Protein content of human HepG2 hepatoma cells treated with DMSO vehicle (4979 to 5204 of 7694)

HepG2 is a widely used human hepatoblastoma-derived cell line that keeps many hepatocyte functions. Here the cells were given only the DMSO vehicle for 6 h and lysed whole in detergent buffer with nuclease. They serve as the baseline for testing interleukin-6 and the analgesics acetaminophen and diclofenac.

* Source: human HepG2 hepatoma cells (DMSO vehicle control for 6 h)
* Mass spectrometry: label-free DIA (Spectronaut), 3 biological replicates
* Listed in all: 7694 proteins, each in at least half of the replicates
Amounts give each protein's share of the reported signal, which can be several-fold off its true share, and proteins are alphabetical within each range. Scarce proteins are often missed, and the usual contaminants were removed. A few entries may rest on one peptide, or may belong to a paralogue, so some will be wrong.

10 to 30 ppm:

| Gene | Protein name |
| --- | --- |
| DUSP11 | RNA/RNP complex-1-interacting phosphatase |
| EXTL2 | Exostosin-like 2 |
| FAM83D | Protein FAM83D |
| FKBP7 | Peptidyl-prolyl cis-trans isomerase FKBP7 |
| GPT | Alanine aminotransferase 1 |
| HERC1 | Probable E3 ubiquitin-protein ligase HERC1 |
| INPP5A | Inositol polyphosphate-5-phosphatase A |
| MSANTD2 | Myb/SANT-like DNA-binding domain-containing protein 2 |
| PTCH2 | Protein patched homolog 2 |
| RAB24 | Ras-related protein Rab-24 |
| TIMELESS | Protein timeless homolog |
| TP53BP2 | Apoptosis-stimulating of p53 protein 2 |
| TTI2 | TELO2-interacting protein 2 |
| XPC | DNA repair protein complementing XP-C cells |

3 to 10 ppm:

| Gene | Name |
| --- | --- |
| ABCB11 | Bile salt export pump |
| AKAP13 | A-kinase anchor protein 13 |
| ALG14 | UDP-N-acetylglucosamine transferase subunit ALG14 |
| ANKLE2 | Ankyrin repeat and LEM domain-containing protein 2 |
| AP3S2 | AP-3 complex subunit sigma-2 |
| AP4S1 | AP-4 complex subunit sigma-1 |
| APOL1 | Apolipoprotein L1 |
| ARHGEF12 | Rho guanine nucleotide exchange factor 12 |
| ARID2 | AT-rich interactive domain-containing protein 2 |
| ARID3B | AT-rich interactive domain-containing protein 3B |
| ARID4A | AT-rich interactive domain-containing protein 4A |
| ARIH2 | E3 ubiquitin-protein ligase ARIH2 |
| ARPIN | Arpin |
| ASAH2 | Neutral ceramidase |
| ASAP2 | Arf-GAP with SH3 domain, ANK repeat and PH domain-containing protein 2 |
| ATPAF2 | ATP synthase mitochondrial F1 complex assembly factor 2 |
| B3GALT6 | Beta-1,3-galactosyltransferase 6 |
| BABAM1 | BRISC and BRCA1-A complex member 1 |
| BAG3 | BAG family molecular chaperone regulator 3 |
| BET1 | BET1 homolog |
| BET1L | BET1-like protein |
| BID | BH3-interacting domain death agonist |
| BIRC2 | Baculoviral IAP repeat-containing protein 2 |
| BPIFB2 | BPI fold-containing family B member 2 |
| C5orf24 | UPF0461 protein C5orf24 |
| CAMLG | Guided entry of tail-anchored proteins factor CAMLG |
| CARNMT1 | Carnosine N-methyltransferase |
| CCNB2 | G2/mitotic-specific cyclin-B2 |
| CCNT2 | Cyclin-T2 |
| CD59 | CD59 glycoprotein |
| CEBPB | CCAAT/enhancer-binding protein beta |
| CERS5 | Ceramide synthase 5 |
| CES3 | Carboxylesterase 3 |
| CHD6 | Chromodomain-helicase-DNA-binding protein 6 |
| CHM | Rab proteins geranylgeranyltransferase component A 1 |
| CLCN7 | H(+)/Cl(-) exchange transporter 7 |
| CLIP1 | CAP-Gly domain-containing linker protein 1 |
| CLN5 | Bis(monoacylglycero)phosphate synthase CLN5 |
| CMTM3 | CKLF-like MARVEL transmembrane domain-containing protein 3 |
| COMMD1 | COMM domain-containing protein 1 |
| COMTD1 | Catechol O-methyltransferase domain-containing protein 1 |
| CORO1A | Coronin-1A |
| COX11 | Cytochrome c oxidase assembly protein COX11, mitochondrial |
| CROT | Peroxisomal carnitine O-octanoyltransferase |
| CRYM | Ketimine reductase mu-crystallin |
| CSTF2T | Cleavage stimulation factor subunit 2 tau variant |
| CTDNEP1 | CTD nuclear envelope phosphatase 1 |
| DAGLB | Diacylglycerol lipase-beta |
| DCAF6 | DDB1- and CUL4-associated factor 6 |
| DCDC2 | Doublecortin domain-containing protein 2 |
| DDX55 | ATP-dependent RNA helicase DDX55 |
| DHX34 | Probable ATP-dependent RNA helicase DHX34 |
| DLK1 | Protein delta homolog 1 |
| DST | Dystonin |
| DTD2 | D-aminoacyl-tRNA deacylase 2 |
| ECT2 | Protein ECT2 |
| EFR3A | Protein EFR3 homolog A |
| EIF2AK3 | Eukaryotic translation initiation factor 2-alpha kinase 3 |
| ELP4 | Elongator complex protein 4 |
| EMC9 | ER membrane protein complex subunit 9 |
| EP300 | Histone acetyltransferase p300 |
| ERI1 | 3'-5' exoribonuclease 1 |
| EZH2 | Histone-lysine N-methyltransferase EZH2 |
| FAM120B | Constitutive coactivator of peroxisome proliferator-activated receptor gamma |
| FAM210A | Protein FAM210A |
| FKBP15 | FK506-binding protein 15 |
| FKBP1B | Peptidyl-prolyl cis-trans isomerase FKBP1B |
| FNDC3A | Fibronectin type-III domain-containing protein 3A |
| FOXA2 | Hepatocyte nuclear factor 3-beta |
| FOXP1 | Forkhead box protein P1 |
| FXN | Frataxin, mitochondrial |
| GDF15 | Growth/differentiation factor 15 |
| GGA1 | ADP-ribosylation factor-binding protein GGA1 |
| GINS4 | DNA replication complex GINS protein SLD5 |
| GLMP | Glycosylated lysosomal membrane protein |
| GOLGA1 | Golgin subfamily A member 1 |
| GPATCH1 | G patch domain-containing protein 1 |
| GPRC5C | G-protein coupled receptor family C group 5 member C |
| GSE1 | Genetic suppressor element 1 |
| HEATR5B | HEAT repeat-containing protein 5B |
| HERC4 | Probable E3 ubiquitin-protein ligase HERC4 |
| HSF1 | Heat shock factor protein 1 |
| IBTK | Inhibitor of Bruton tyrosine kinase |
| IGF1R | Insulin-like growth factor 1 receptor |
| INPPL1 | Phosphatidylinositol 3,4,5-trisphosphate 5-phosphatase 2 |
| INTS12 | Integrator complex subunit 12 |
| INTS14 | Integrator complex subunit 14 |
| INTS2 | Integrator complex subunit 2 |
| INTS5 | Integrator complex subunit 5 |
| INTS7 | Integrator complex subunit 7 |
| IRF2 | Interferon regulatory factor 2 |
| ISG20L2 | Interferon-stimulated 20 kDa exonuclease-like 2 |
| ITPRID2 | Protein ITPRID2 |
| KBTBD6 | Kelch repeat and BTB domain-containing protein 6 |
| KIF20B | Kinesin-like protein KIF20B |
| KLHL40 | Kelch-like protein 40 |
| LIN54 | Protein lin-54 homolog |
| LSM5 | U6 snRNA-associated Sm-like protein LSm5 |
| LYN | Tyrosine-protein kinase Lyn |
| MADD | MAP kinase-activating death domain protein |
| MALSU1 | Mitochondrial assembly of ribosomal large subunit protein 1 |
| MAML1 | Mastermind-like protein 1 |
| MAP3K2 | Mitogen-activated protein kinase kinase kinase 2 |
| MCTP1 | Multiple C2 and transmembrane domain-containing protein 1 |
| MED14 | Mediator of RNA polymerase II transcription subunit 14 |
| METTL14 | N(6)-adenosine-methyltransferase non-catalytic subunit METTL14 |
| MICALL1 | MICAL-like protein 1 |
| MIER1 | Mesoderm induction early response protein 1 |
| MIOS | GATOR2 complex protein MIOS |
| MKLN1 | Muskelin |
| MMP15 | Matrix metalloproteinase-15 |
| MRPL51 | Large ribosomal subunit protein mL51 |
| MRPL52 | Large ribosomal subunit protein mL52 |
| MTR | Methionine synthase |
| NAT14 | Probable N-acetyltransferase 14 |
| NCAPG2 | Condensin-2 complex subunit G2 |
| NDE1 | Nuclear distribution protein nudE homolog 1 |
| NDUFAF1 | Complex I intermediate-associated protein 30, mitochondrial |
| NEK3 | Serine/threonine-protein kinase Nek3 |
| NKD1 | Protein naked cuticle homolog 1 |
| NR6A1 | Nuclear receptor subfamily 6 group A member 1 |
| NT5C | 5'(3')-deoxyribonucleotidase, cytosolic type |
| NTAN1 | Protein N-terminal asparagine amidohydrolase |
| NUCB2 | Nucleobindin-2 |
| OBI1 | ORC ubiquitin ligase 1 |
| PAAT | ATPase PAAT |
| PARS2 | Probable proline--tRNA ligase, mitochondrial |
| PCBD2 | Pterin-4-alpha-carbinolamine dehydratase 2 |
| PCBP4 | Poly(rC)-binding protein 4 |
| PCF11 | Pre-mRNA cleavage complex 2 protein Pcf11 |
| PDE3B | cGMP-inhibited 3',5'-cyclic phosphodiesterase 3B |
| PDK3 | [Pyruvate dehydrogenase (acetyl-transferring)] kinase isozyme 3, mitochondrial |
| PHF10 | PHD finger protein 10 |
| PHYH | Phytanoyl-CoA dioxygenase, peroxisomal |
| PI4KA | Phosphatidylinositol 4-kinase alpha |
| PLEKHA5 | Pleckstrin homology domain-containing family A member 5 |
| PLXNA1 | Plexin-A1 |
| PNPLA4 | Patatin-like phospholipase domain-containing protein 4 |
| PRPF39 | Pre-mRNA-processing factor 39 |
| PTBP2 | Polypyrimidine tract-binding protein 2 |
| PTDSS2 | Phosphatidylserine synthase 2 |
| PTK2B | Protein-tyrosine kinase 2-beta |
| PTPN6 | Tyrosine-protein phosphatase non-receptor type 6 |
| PTPN9 | Tyrosine-protein phosphatase non-receptor type 9 |
| PTPRS | Receptor-type tyrosine-protein phosphatase S |
| RAB23 | Ras-related protein Rab-23 |
| RBM45 | RNA-binding protein 45 |
| RECQL5 | ATP-dependent DNA helicase Q5 |
| RMND5A | E3 ubiquitin-protein transferase RMND5A |
| RNF126 | E3 ubiquitin-protein ligase RNF126 |
| RP1 | Oxygen-regulated protein 1 |
| RPE | Ribulose-phosphate 3-epimerase |
| RPUSD2 | Pseudouridylate synthase RPUSD2 |
| RSBN1 | Lysine-specific demethylase 9 |
| RSRC1 | Serine/Arginine-related protein 53 |
| SEMA4G | Semaphorin-4G |
| SETX | Probable helicase senataxin |
| SGF29 | SAGA-associated factor 29 |
| SIN3B | Paired amphipathic helix protein Sin3b |
| SIRT1 | NAD-dependent protein deacetylase sirtuin-1 |
| SLC20A2 | Sodium-dependent phosphate transporter 2 |
| SLC27A1 | Long-chain fatty acid transport protein 1 |
| SLC30A9 | Proton-coupled zinc antiporter SLC30A9, mitochondrial |
| SLC43A1 | Large neutral amino acids transporter small subunit 3 |
| SLCO4C1 | Solute carrier organic anion transporter family member 4C1 |
| SMARCA2 | SWI/SNF-related matrix-associated actin-dependent regulator of chromatin subfamily A member 2 |
| SMOX | Spermine oxidase |
| SNX24 | Sorting nexin-24 |
| SPEN | Msx2-interacting protein |
| STARD3NL | STARD3 N-terminal-like protein |
| SURF6 | Surfeit locus protein 6 |
| SVIP | Small VCP/p97-interacting protein |
| SYNE1 | Nesprin-1 |
| TAF6L | TAF6-like RNA polymerase II p300/CBP-associated factor-associated factor 65 kDa subunit 6L |
| TDRD7 | Tudor domain-containing protein 7 |
| TGFBRAP1 | Transforming growth factor-beta receptor-associated protein 1 |
| THADA | tRNA (32-2'-O)-methyltransferase regulator THADA |
| TIMM9 | Mitochondrial import inner membrane translocase subunit Tim9 |
| TLK2 | Serine/threonine-protein kinase tousled-like 2 |
| TMEM106B | Transmembrane protein 106B |
| TMEM30A | Cell cycle control protein 50A |
| TMPPE | Transmembrane protein with metallophosphoesterase domain |
| TNRC6A | Trinucleotide repeat-containing gene 6A protein |
| TPD52 | Tumor protein D52 |
| TPRG1L | Tumor protein p63-regulated gene 1-like protein |
| TRAPPC13 | Trafficking protein particle complex subunit 13 |
| TRIM11 | E3 ubiquitin-protein ligase TRIM11 |
| TRIM15 | E3 ubiquitin-protein ligase TRIM15 |
| TRIP11 | Thyroid receptor-interacting protein 11 |
| TSEN54 | tRNA-splicing endonuclease subunit Sen54 |
| TSPAN14 | Tetraspanin-14 |
| TSPAN9 | Tetraspanin-9 |
| TSR3 | 18S rRNA aminocarboxypropyltransferase |
| TTC17 | Tetratricopeptide repeat protein 17 |
| TTL | Tubulin--tyrosine ligase |
| TUBB2B | Tubulin beta-2B chain |
| UBP1 | Upstream-binding protein 1 |
| UPF3A | Regulator of nonsense transcripts 3A |
| UQCC6 | Ubiquinol-cytochrome c reductase complex assembly factor 6 |
| UQCRH | Cytochrome b-c1 complex subunit 6, mitochondrial |
| USP3 | Ubiquitin carboxyl-terminal hydrolase 3 |
| VIPAS39 | Spermatogenesis-defective protein 39 homolog |
| VPS41 | Vacuolar protein sorting-associated protein 41 homolog |
| XPA | DNA repair protein complementing XP-A cells |
| XRN1 | 5'-3' exoribonuclease 1 |
| ZC3H8 | Zinc finger CCCH domain-containing protein 8 |
| ZCCHC2 | Zinc finger CCHC domain-containing protein 2 |
| ZDHHC20 | Palmitoyltransferase ZDHHC20 |
| ZNF451 | E3 SUMO-protein ligase ZNF451 |
| ZNF768 | Zinc finger protein 768 |
| ZNHIT3 | Zinc finger HIT domain-containing protein 3 |
| ZZEF1 | Zinc finger ZZ-type and EF-hand domain-containing protein 1 |